Title: Eif2b5 (Translation initiation factor eIF2B subunit epsilon) in Rattus norvegicus

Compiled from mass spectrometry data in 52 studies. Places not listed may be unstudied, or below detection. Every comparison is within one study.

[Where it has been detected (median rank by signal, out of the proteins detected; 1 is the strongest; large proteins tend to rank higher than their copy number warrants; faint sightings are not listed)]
• NR8383 cells — #560 of 3700 (2 studies, 420 to 690)
• PC12 cells — #830 of 3600 (3 studies, 760 to 2100)
• spermatids — #960 of 4200 (1 study)
• spermatocytes — #1000 of 4300 (1 study)
• NR8383 macrophages — #660 of 1300 (1 study)
• submandibular gland — #1500 of 4700 (1 study)
• RCS cells — #1300 of 3400 (1 study)
• prostate — #1400 of 3900 (1 study)
• cultured neuronal cells — #1800 of 6300 (1 study)
• INS-1E cells — #2300 of 10000 (1 study)
• trigeminal ganglion — #1700 of 4800 (1 study)
• thymus — #1600 of 3800 (1 study)
• cardiac fibroblasts — #1400 of 2800 (1 study)
• astrocytes — #1600 of 3700 (1 study)
• spinal cord — #2100 of 6200 (3 studies, 850 to 2500)
• testis — #1500 of 3000 (4 studies, 1400 to 2100)
• Sertoli cells — #1900 of 4400 (1 study)
• liver — #1800 of 3800 (6 studies, 130 to 2700)
• bone marrow mesenchymal stromal cells — #2400 of 7300 (1 study)
• neurointermediate lobe of pituitary — #2500 of 7400 (2 studies, 2400 to 2500)
• INS-1 832/13 cells — #1700 of 3200 (1 study)
• heart primordium — #2500 of 7200 (1 study)
• primitive heart tube — #2600 of 7100 (1 study)
• kidney — #2400 of 6200 (4 studies, 1900 to 3800)
• heart ventricle — #1500 of 2100 (1 study)
• cardiomyocytes — #2100 of 4000 (3 studies, 1400 to 2700)
• skeletal muscle — #2000 of 3400 (1 study)
• spleen — #1700 of 2600 (1 study)
• brain — #2700 of 5700 (2 studies, 1900 to 3400)
• cortical neurons — #2400 of 4700 (1 study)
• heart — #2900 of 6500 (2 studies, 2500 to 3300)
• atrial cardiomyocytes — #2500 of 4400 (1 study)
• lung — #3300 of 7600 (2 studies, 2900 to 3800)
• frontal cortex — #3200 of 6700 (1 study)
• cerebellum molecular layer — #2800 of 5100 (1 study)
• cerebellar white matter — #2800 of 4900 (1 study)
• INS-1 cells — #2900 of 5000 (1 study)
• left ventricle — #3000 of 5400 (1 study)
• left atrium — #3200 of 5600 (1 study)
• right atrium — #3200 of 5700 (1 study)
• right ventricle — #3100 of 5300 (1 study)
• hippocampus — #4000 of 8000 (3 studies, 2200 to 4200)
• kidney tubules — #3800 of 5900 (1 study)

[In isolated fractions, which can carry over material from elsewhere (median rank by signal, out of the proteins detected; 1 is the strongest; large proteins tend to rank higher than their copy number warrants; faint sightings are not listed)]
• INS-1E cells, cytoplasm — #1200 of 6800 (1 study)

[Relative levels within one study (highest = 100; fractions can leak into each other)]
• testis 100, skeletal muscle 59, kidney 51, lung 36
• tumor cell spheroids 100, microvascular fragment spheroids 54, angiotumoroids 47
• fractions of INS-1E cells: cytoplasm 100, whole 39, membranes 19, nucleus 4

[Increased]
• 3 days of differentiation vs undifferentiated myoblasts [membrane-enriched fraction of rat L6 myoblast cell line differentiated into myotubes]: 1.6-fold (n=3)
• 7-day myotubes vs undifferentiated myoblasts [membrane-enriched fraction of rat L6 myoblast cell line differentiated into myotubes]: 1.9-fold (n=3)

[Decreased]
• angiotumoroid (tumor cells plus microvascular fragments) vs tumor cell spheroid [angiotumoroids of primary rat breast tumor cells co-cultured with adipose-derived microvascular fragments in low-attachment culture vs spheroids of primary rat breast tumor cells grown in low-attachment culture]: 2.1-fold (n=4)

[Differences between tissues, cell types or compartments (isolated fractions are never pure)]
• cytoplasm vs total lysate [Rattus norvegicus INS-1E cells]: 2-fold higher (n=3)
• membrane fraction vs total lysate [Rattus norvegicus INS-1E cells]: 2.5-fold lower (n=3)
• nucleus vs total lysate [Rattus norvegicus INS-1E cells]: 10-fold lower (n=3)
• testis vs liver, both fresh frozen [Rattus norvegicus]: 1.6-fold higher (n=4)
• testis vs kidney [Rattus norvegicus]: 2-fold higher (n=4)